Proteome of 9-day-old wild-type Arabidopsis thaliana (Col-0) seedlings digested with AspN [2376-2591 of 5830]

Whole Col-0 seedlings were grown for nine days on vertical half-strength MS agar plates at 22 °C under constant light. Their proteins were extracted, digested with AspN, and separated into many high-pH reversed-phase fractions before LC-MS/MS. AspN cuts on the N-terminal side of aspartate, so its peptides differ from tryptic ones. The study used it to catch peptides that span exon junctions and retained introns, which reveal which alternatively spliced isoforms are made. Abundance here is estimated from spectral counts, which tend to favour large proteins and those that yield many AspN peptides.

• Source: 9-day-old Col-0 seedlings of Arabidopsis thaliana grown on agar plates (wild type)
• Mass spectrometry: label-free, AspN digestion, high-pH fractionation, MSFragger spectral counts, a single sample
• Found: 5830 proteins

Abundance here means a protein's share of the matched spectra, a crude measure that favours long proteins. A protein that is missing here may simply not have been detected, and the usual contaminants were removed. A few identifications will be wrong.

| rank | gene | accession | name | amount (ppm) |
| --- | --- | --- | --- | --- |
| 2376 | At1g29980 | AT1G29980 | Uncharacterized protein T1P2.9 | 95 |
| 2377 | At3g08947 | AT3G08947 | ARM repeat superfamily protein | 95 |
| 2378 | At1g03030 | AT1G03030 | (thale cress) hypothetical protein | 95 |
| 2379 | WIN1 | Q9M8M7 | Acetylornithine aminotransferase, chloroplastic/mitochondrial | 95 |
| 2380 | APG3 | Q8RX79 | Peptide chain release factor APG3, chloroplastic | 95 |
| 2381 | MAP70.4 | Q9LQU7 | Microtubule-associated protein 70-4 | 95 |
| 2382 | PBS1 | Q9FE20 | Serine/threonine-protein kinase PBS1 | 95 |
| 2383 | UGT79B2 | Q9T080 | UDP-glycosyltransferase 79B2 | 95 |
| 2384 | KCS19 | Q9LZ72 | 3-ketoacyl-CoA synthase 19 | 95 |
| 2385 | PUX8 | F4JPR7 | Plant UBX domain-containing protein 8 | 95 |
| 2386 | At1g71350 | AT1G71350 | At1g71350 | 95 |
| 2387 | NADP-ME4 | Q9CA83 | NADP-dependent malic enzyme 4, chloroplastic | 95 |
| 2388 | NIFU4 | Q9LIG6 | NifU-like protein 4, mitochondrial | 95 |
| 2389 | PDX2 | Q8LAD0 | Probable pyridoxal 5'-phosphate synthase subunit PDX2 | 95 |
| 2390 | METK4 | Q9LUT2 | S-adenosylmethionine synthase 4 | 90 |
| 2391 | At1g49740 | AT1G49740 | (thale cress) hypothetical protein | 90 |
| 2392 | SNL5 | Q9XIE1 | Paired amphipathic helix protein Sin3-like 5 | 90 |
| 2393 | RRP6L2 | A9LLI7 | Protein RRP6-like 2 | 90 |
| 2394 | HOP3 | Q9STH1 | Hsp70-Hsp90 organizing protein 3 | 90 |
| 2395 | At3g45630 | AT3G45630 | Uncharacterized protein | 90 |
| 2396 | ZRF1a | AT3G11450.1 | ZUOTIN-RELATED FACTOR 1a, gonidialess A/Zuotin related factor A1 | 90 |
| 2397 | PER73 | Q43873 | Peroxidase 73 | 90 |
| 2398 | At1g29320 | AT1G29320 | At1g29320 | 90 |
| 2399 | CEP2 | Q9STL4 | KDEL-tailed cysteine endopeptidase CEP2 | 90 |
| 2400 | SEC6 | Q94AI6 | Exocyst complex component SEC6 | 90 |
| 2401 | KNAT3 | P48000 | Homeobox protein knotted-1-like 3 | 90 |
| 2402 | At1g65010 | F4I8B9 | Putative WEB family protein At1g65010, chloroplastic | 90 |
| 2403 | VTE4 | Q9ZSK1 | Tocopherol O-methyltransferase, chloroplastic | 90 |
| 2404 | COAD | Q9ZPV8 | Phosphopantetheine adenylyltransferase | 90 |
| 2405 | At5g47030 | Q96252 | ATP synthase subunit delta', mitochondrial | 90 |
| 2406 | UPP | Q9M336 | Uracil phosphoribosyltransferase, chloroplastic | 90 |
| 2407 | VHA-D | Q9XGM1 | V-type proton ATPase subunit D | 90 |
| 2408 | NUDT2 | Q94B74 | Nudix hydrolase 2 | 90 |
| 2409 | CYP28 | O65220 | Peptidyl-prolyl cis-trans isomerase CYP28, chloroplastic | 90 |
| 2410 | DEX1 | F4IYM4 | Protein DEFECTIVE IN EXINE FORMATION 1 | 90 |
| 2411 | At1g06720 | AT1G06720 | P-loop containing nucleoside triphosphate hydrolases superfamily protein | 90 |
| 2412 | CER2 | Q39048 | Protein ECERIFERUM 2 | 90 |
| 2413 | At4g06599 | Q8W3M6 | Ubiquitin-like domain-containing CTD phosphatase | 90 |
| 2414 | At4g28706 | AT4G28706 | PfkB-like carbohydrate kinase family protein | 90 |
| 2415 | At1g77710 | Q9CA23 | Ubiquitin-fold modifier 1 | 90 |
| 2416 | At5g05010 | Q93Y22 | Coatomer subunit delta | 90 |
| 2417 | rps4 | P56799 | Small ribosomal subunit protein uS4c | 90 |
| 2418 | AtTRM6 | AT2G45730.1 | tRNA methyltransferase 6 | 90 |
| 2419 | SEC16B | Q9FGK8 | Protein transport protein SEC16B homolog | 90 |
| 2420 | FLDH | AT4G33360 | farnesol dehydrogenase | 90 |
| 2421 | RPL14A | Q9SIM4 | Large ribosomal subunit protein eL14z | 90 |
| 2422 | RPL27AB | Q9LR33 | Large ribosomal subunit protein uL15y | 90 |
| 2423 | ERD15 | Q39096 | Protein EARLY RESPONSIVE TO DEHYDRATION 15 | 90 |
| 2424 | KPHMT2 | Q9M315 | 3-methyl-2-oxobutanoate hydroxymethyltransferase 2, mitochondrial | 90 |
| 2425 | At4g10300 | AT4G10300 | (S)-ureidoglycine aminohydrolase cupin domain-containing protein | 90 |
| 2426 | IRP3 | AT4G17720.1 | INVOLVED IN rRNA PROCESSING 3, BPA1-Like 1 | 90 |
| 2427 | UMK3 | O04905 | UMP-CMP kinase 3 | 90 |
| 2428 | RABG3A | Q948K8 | Ras-related protein RABG3a | 90 |
| 2429 | UPI | AT5G43580 | UNUSUAL SERINE PROTEASE INHIBITOR | 90 |
| 2430 | At1g80940 | AT1G80940 | F23A5.30 protein | 90 |
| 2431 | At5g03430 | AT5G03430 | FAD synthase | 90 |
| 2432 | PTAC7 | Q8VZV9 | Protein PLASTID TRANSCRIPTIONALLY ACTIVE 7 | 90 |
| 2433 | ARC3 | Q6F6B5 | Protein ACCUMULATION AND REPLICATION OF CHLOROPLASTS 3, chloroplastic | 90 |
| 2434 | LKHA4 | Q9FY49 | Leucine aminopeptidase | 90 |
| 2435 | At3g05190 | Q8W0Z7 | Branched-chain-amino-acid aminotransferase-like protein 1 | 90 |
| 2436 | At4g18820 | F4JRP0 | Protein STICHEL-like 3 | 90 |
| 2437 | EMB1865 | AT3G18390 | embryo defective 1865 | 90 |
| 2438 | PP2AB1 | Q38821 | Serine/threonine protein phosphatase 2A 55 kDa regulatory subunit B alpha isoform | 90 |
| 2439 | GSTF2 | P46422 | Glutathione S-transferase F2 | 90 |
| 2440 | At3g18230 | AT3G18230 | Uncharacterized protein At3g18230 | 90 |
| 2441 | GSTL2 | Q9M2W2 | Glutathione S-transferase L2, chloroplastic | 90 |
| 2442 | At3g55605 | AT3G55605 | At3g55605 | 90 |
| 2443 | At4g19900 | P0C8Q4 | Uncharacterized protein At4g19900 | 90 |
| 2444 | SEC10a | X5JA13 | Exocyst complex component SEC10a | 90 |
| 2445 | PER39 | Q9SUT2 | Peroxidase 39 | 90 |
| 2446 | IMPA2 | F4JL11 | Importin subunit alpha-2 | 90 |
| 2447 | RDL5 | Q9SUS9 | Probable cysteine protease RDL5 | 90 |
| 2448 | AGAL1 | Q9FT97 | Alpha-galactosidase 1 | 90 |
| 2449 | At5g27990 | AT5G27990 | Pre-rRNA-processing protein TSR2 | 90 |
| 2450 | PER3 | O23044 | Peroxidase 3 | 90 |
| 2451 | VPS52 | Q94KD3 | Vacuolar protein sorting-associated protein 52 A | 90 |
| 2452 | SOX | Q9S850 | Sulfite oxidase | 90 |
| 2453 | RPI4 | Q9FI13 | Probable ribose-5-phosphate isomerase 4, chloroplastic | 90 |
| 2454 | emb1441 | AT5G49930 | embryo defective 1441 | 90 |
| 2455 | APUM2 | Q9ZW06 | Pumilio homolog 2 | 90 |
| 2456 | CJD1 | Q93WG3 | Protein CHLOROPLAST J-LIKE DOMAIN 1, chloroplastic | 90 |
| 2457 | NBR1 | Q9SB64 | Protein NBR1 homolog | 90 |
| 2458 | At1g33050 | AT1G33050 | Uncharacterized protein | 90 |
| 2459 | JAL4 | Q9LQ31 | Jacalin-related lectin 4 | 90 |
| 2460 | At2g34040 | AT2G34040 | Apoptosis inhibitory protein 5 (API5) | 90 |
| 2461 | PPA2 | P21216 | Soluble inorganic pyrophosphatase 2 | 90 |
| 2462 | FLS5 | Q9FFQ4 | Probable flavonol synthase 5 | 90 |
| 2463 | MOS2 | Q9C801 | Protein MOS2 | 90 |
| 2464 | SRK2G | P43292 | Serine/threonine-protein kinase SRK2G | 90 |
| 2465 | MCTP16 | Q9FJG3 | Multiple C2 domain and transmembrane region protein 16 | 90 |
| 2466 | At5g63260 | Q5RJC5 | Zinc finger CCCH domain-containing protein 67 | 90 |
| 2467 | UXS3 | Q9FIE8 | UDP-glucuronic acid decarboxylase 3 | 90 |
| 2468 | AAK6 | Q9FJI1 | Adenylate kinase isoenzyme 6 homolog | 90 |
| 2469 | At3g47560 | AT3G47560 | Alpha/beta-Hydrolases superfamily protein | 90 |
| 2470 | ABCF5 | Q9LV93 | ABC transporter F family member 5 | 90 |
| 2471 | NOP2A | Q9FG73 | 25S rRNA (cytosine-C(5))-methyltransferase NOP2A | 90 |
| 2472 | CEQORH | Q9SV68 | Chloroplast envelope quinone oxidoreductase homolog | 90 |
| 2473 | CYP57 | Q6Q152 | Peptidyl-prolyl cis-trans isomerase CYP57 | 90 |
| 2474 | At4g16580 | Q9SUK9 | Probable protein phosphatase 2C 55 | 90 |
| 2475 | PHOX1 | F4IRM4 | Protein PHOX1 | 90 |
| 2476 | TGD3 | Q9AT00 | Protein TRIGALACTOSYLDIACYLGLYCEROL 3, chloroplastic | 90 |
| 2477 | WHY3 | Q66GR6 | Single-stranded DNA-binding protein WHY3, chloroplastic | 90 |
| 2478 | At5g57610 | AT5G57610 | Protein kinase domain-containing protein | 90 |
| 2479 | BUB3.1 | Q9LJN8 | Mitotic checkpoint protein BUB3.1 | 90 |
| 2480 | PEX1 | Q9FNP1 | Peroxisomal ATPase PEX1 | 90 |
| 2481 | At3g56410 | AT3G56410 | Uncharacterized protein | 90 |
| 2482 | At5g18400 | Q8L7Z3 | Anamorsin homolog | 90 |
| 2483 | SKIP22 | Q9ZUB8 | F-box protein SKIP22 | 85 |
| 2484 | PBD2 | O24633 | Proteasome subunit beta type-2-B | 85 |
| 2485 | AT2G04280.1 | AT2G04280.1 | At2g04280 | 85 |
| 2486 | At2g32910 | AT2G32910 | Uncharacterized protein At2g32910 | 85 |
| 2487 | TIF3H1 | Q9C5Z2 | Eukaryotic translation initiation factor 3 subunit H | 85 |
| 2488 | At4g29440 | AT4G29440 | Uncharacterized protein AT4g29440 | 85 |
| 2489 | At1g23180 | AT1G23180 | ARM repeat superfamily protein | 85 |
| 2490 | GRXS15 | Q8LBK6 | Monothiol glutaredoxin-S15, mitochondrial | 85 |
| 2491 | CYP37 | P82869 | Peptidyl-prolyl cis-trans isomerase CYP37, chloroplastic | 85 |
| 2492 | CTPA2 | O23614 | Carboxyl-terminal-processing peptidase 2, chloroplastic | 85 |
| 2493 | NHL3 | Q9FNH6 | NDR1/HIN1-like protein 3 | 85 |
| 2494 | FHIT | F4KEV7 | Bifunctional bis(5'-adenosyl)-triphosphatase/adenylylsulfatase FHIT | 85 |
| 2495 | ICR4 | Q9M9F9 | Interactor of constitutive active ROPs 4 | 85 |
| 2496 | AtbZIP52 | AT1G06850.1 | basic leucine-zipper 52 | 85 |
| 2497 | RPL11 | Q9MAP3 | Large ribosomal subunit protein uL11c | 85 |
| 2498 | CAF1-7 | Q9SKZ2 | Probable CCR4-associated factor 1 homolog 7 | 85 |
| 2499 | NSRA | A1A6K6 | Nuclear speckle RNA-binding protein A | 85 |
| 2500 | At2g46900 | AT2G46900 | AT2G46900 protein | 85 |
| 2501 | PDCD5 | AT1G29850 | Programmed Cell Death protein 5 | 85 |
| 2502 | RIBA3 | Q9FN89 | Monofunctional riboflavin biosynthesis protein RIBA 3, chloroplastic | 85 |
| 2503 | IPMS2 | Q9C550 | 2-isopropylmalate synthase 2, chloroplastic | 85 |
| 2504 | GAMMA-ADR | Q84K16 | AP-1 complex subunit gamma-1 | 85 |
| 2505 | ALDH10A8 | Q9S795 | Aminoaldehyde dehydrogenase ALDH10A8, chloroplastic | 85 |
| 2506 | TS2 | Q9SSP5 | Threonine synthase 2, chloroplastic | 85 |
| 2507 | PHIP1 | Q9M3B8 | Phragmoplastin interacting protein 1 | 85 |
| 2508 | At4g01650 | AT4G01650 | Polyketide cyclase / dehydrase and lipid transport protein | 85 |
| 2509 | CYP22 | Q9ZVJ4 | Peptidyl-prolyl cis-trans isomerase CYP22 | 85 |
| 2510 | EMB1027 | O23247 | Arginine--tRNA ligase, chloroplastic/mitochondrial | 85 |
| 2511 | RNR1 | Q9SJ20 | Ribonucleoside-diphosphate reductase large subunit | 85 |
| 2512 | RPL4D | P49691 | Large ribosomal subunit protein uL4y | 85 |
| 2513 | SFR2 | Q93Y07 | Galactolipid galactosyltransferase SFR2, chloroplastic | 85 |
| 2514 | FTSHI4 | F4KF14 | Probable inactive ATP-dependent zinc metalloprotease FTSHI 4, chloroplastic | 85 |
| 2515 | At1g30240 | AT1G30240 | Uncharacterized protein At1g30240 | 85 |
| 2516 | AAE1 | F4HUK6 | Butanoate--CoA ligase AAE1 | 85 |
| 2517 | At1g14620 | AT1G14620 | Large ribosomal subunit protein mL46 | 85 |
| 2518 | FSD2 | Q9LU64 | Superoxide dismutase [Fe] 2, chloroplastic | 85 |
| 2519 | GFA2 | Q8GWW8 | Chaperone protein dnaJ GFA2, mitochondrial | 85 |
| 2520 | At5g01750 | Q9LZX1 | Protein LURP-one-related 15 | 85 |
| 2521 | At1g30680 | B5X582 | Twinkle homolog protein, chloroplastic/mitochondrial | 85 |
| 2522 | MSI5 | Q9SU78 | WD-40 repeat-containing protein MSI5 | 85 |
| 2523 | CAMTA2 | Q6NPP4 | Calmodulin-binding transcription activator 2 | 85 |
| 2524 | At1g78040 | AT1G78040 | Pollen Ole e 1 allergen and extensin family protein | 85 |
| 2525 | SRK2E | Q940H6 | Serine/threonine-protein kinase SRK2E | 85 |
| 2526 | At4g12600 | AT4G12600 | Ribosomal protein L7Ae/L30e/S12e/Gadd45 family protein | 85 |
| 2527 | CP29A | Q43349 | 29 kDa ribonucleoprotein, chloroplastic | 85 |
| 2528 | SBT1.5 | Q9LUM3 | Subtilisin-like protease SBT1.5 | 85 |
| 2529 | emb1703 | AT3G61780 | embryo defective 1703 | 85 |
| 2530 | SBT2.2 | Q9SUN6 | Subtilisin-like protease SBT2.2 | 85 |
| 2531 | 4CLL7 | Q9M0X9 | 4-coumarate--CoA ligase-like 7 | 85 |
| 2532 | LAP2 | Q944P7 | Leucine aminopeptidase 2, chloroplastic | 85 |
| 2533 | VIP1 | F4J8C6 | Inositol hexakisphosphate and diphosphoinositol-pentakisphosphate kinase VIP1 | 85 |
| 2534 | At3g18640 | Q9LIH5 | Zinc finger CCCH domain-containing protein 38 | 85 |
| 2535 | SG1 | Q9LS48 | protein SLOW GREEN 1, chloroplastic | 85 |
| 2536 | FAD7 | P46310 | sn-2 acyl-lipid omega-3 desaturase (ferredoxin), chloroplastic | 85 |
| 2537 | TRX3 | Q42403 | Thioredoxin H3 | 85 |
| 2538 | At1g27900 | Q93Y16 | Probable pre-mRNA-splicing factor ATP-dependent RNA helicase DEAH4 | 85 |
| 2539 | PEX4 | Q8LGF7 | Protein PEROXIN-4 | 85 |
| 2540 | KIN14M | P46864 | Kinesin-like protein KIN-14M | 85 |
| 2541 | DUT | Q9STG6 | Deoxyuridine 5'-triphosphate nucleotidohydrolase | 85 |
| 2542 | PUX7 | Q94JZ8 | Plant UBX domain-containing protein 7 | 85 |
| 2543 | AE7 | Q9C9G6 | Protein AE7 | 85 |
| 2544 | PRP31 | Q8RXN6 | U4/U6 small nuclear ribonucleoprotein Prp31 homolog | 85 |
| 2545 | CESA3 | Q941L0 | Cellulose synthase A catalytic subunit 3 [UDP-forming] | 85 |
| 2546 | JAL20 | O80998 | Jacalin-related lectin 20 | 85 |
| 2547 | RH18 | Q9FLB0 | DEAD-box ATP-dependent RNA helicase 18 | 85 |
| 2548 | PFK1 | Q9M0F9 | ATP-dependent 6-phosphofructokinase 1 | 85 |
| 2549 | GLDH | Q9SU56 | L-galactono-1,4-lactone dehydrogenase, mitochondrial | 85 |
| 2550 | At1g12200 | Q9FWW9 | Flavin-containing monooxygenase FMO GS-OX-like 2 | 85 |
| 2551 | RH30 | Q8W4R3 | DEAD-box ATP-dependent RNA helicase 30 | 85 |
| 2552 | At2g17340 | Q949P3 | Damage-control phosphatase At2g17340 | 85 |
| 2553 | SMC4 | Q9FJL0 | Structural maintenance of chromosomes protein 4 | 85 |
| 2554 | UBP9 | Q93Y01 | Ubiquitin carboxyl-terminal hydrolase 9 | 85 |
| 2555 | RABA4B | Q9SMQ6 | Ras-related protein RABA4b | 85 |
| 2556 | PRF3 | Q9FE63 | Profilin-3 | 85 |
| 2557 | VTI12 | Q9SEL5 | Vesicle transport v-SNARE 12 | 85 |
| 2558 | At3g47590 | AT3G47590 | Alpha/beta-Hydrolases superfamily protein | 85 |
| 2559 | FTSHI2 | A8MPR5 | Probable inactive ATP-dependent zinc metalloprotease FTSHI 2, chloroplastic | 85 |
| 2560 | RRP42 | AT3G07750.1 | ribosomal RNA processing 42 | 85 |
| 2561 | CUV | F4K2E9 | Pre-mRNA-splicing factor ATP-dependent RNA helicase DEAH7 | 85 |
| 2562 | At1g48570 | AT1G48570 | RanBP2-type domain-containing protein | 85 |
| 2563 | S-ACP-DES1 | Q9LF04 | Stearoyl-[acyl-carrier-protein] 9-desaturase 1, chloroplastic | 85 |
| 2564 | BXL2 | Q94KD8 | Probable beta-D-xylosidase 2 | 85 |
| 2565 | RBOHD | Q9FIJ0 | Respiratory burst oxidase homolog protein D | 85 |
| 2566 | At5g58110 | AT5G58110 | AT5g58110/k21l19_90 | 85 |
| 2567 | SNX2B | B9DFS6 | Sorting nexin 2B | 85 |
| 2568 | RAD23B | Q84L33 | Ubiquitin receptor RAD23b | 85 |
| 2569 | At5g05360 | AT5G05360 | At5g05360 | 85 |
| 2570 | At1g17130 | AT1G17130 | Splicing factor YJU2 | 85 |
| 2571 | RPL3B | Q9LRN8 | Large ribosomal subunit protein uL3m | 85 |
| 2572 | KIN5C | P82266 | Kinesin-like protein KIN-5C | 85 |
| 2573 | KIN14N | P46875 | Kinesin-like protein KIN-14N | 85 |
| 2574 | At5g39840 | F4KFV7 | DExH-box ATP-dependent RNA helicase DExH18, mitochondrial | 85 |
| 2575 | At3g02060 | F4JFJ3 | ATP-dependent DNA helicase At3g02060, chloroplastic | 85 |
| 2576 | KJC1 | AT1G74910.1 | KONJAC 1 | 85 |
| 2577 | BZIP61 | Q9M2K4 | Basic leucine zipper 61 | 85 |
| 2578 | BUD13 | AT1G31870.1 | Bud siteselection protein 13 | 85 |
| 2579 | At1g64760 | Q6NKW9 | Glucan endo-1,3-beta-glucosidase 8 | 85 |
| 2580 | KU70 | Q9FQ08 | ATP-dependent DNA helicase 2 subunit KU70 | 85 |
| 2581 | TYW1 | Q8RXN5 | S-adenosyl-L-methionine-dependent tRNA 4-demethylwyosine synthase | 85 |
| 2582 | At4g30620 | Q9M098 | Nucleoid-associated protein At4g30620, chloroplastic | 85 |
| 2583 | VSP3 | AT4G29260.1 | Vegetative Storage Protein 3 | 85 |
| 2584 | PME24 | Q9SG77 | Putative pectinesterase/pectinesterase inhibitor 24 | 85 |
| 2585 | At2g21390 | Q9SJT9 | Coatomer subunit alpha-2 | 85 |
| 2586 | SAC8 | Q96328 | Phosphoinositide phosphatase SAC8 | 85 |
| 2587 | CCR4-6 | Q8VYU4 | Carbon catabolite repressor protein 4 homolog 6 | 85 |
| 2588 | SNL3 | O48686 | Paired amphipathic helix protein Sin3-like 3 | 85 |
| 2589 | AAP1 | Q42400 | Amino acid permease 1 | 80 |
| 2590 | BBD2 | Q93VH2 | Bifunctional nuclease 2 | 80 |
| 2591 | FIP37 | Q9ZSZ8 | FKBP12-interacting protein of 37 kDa | 80 |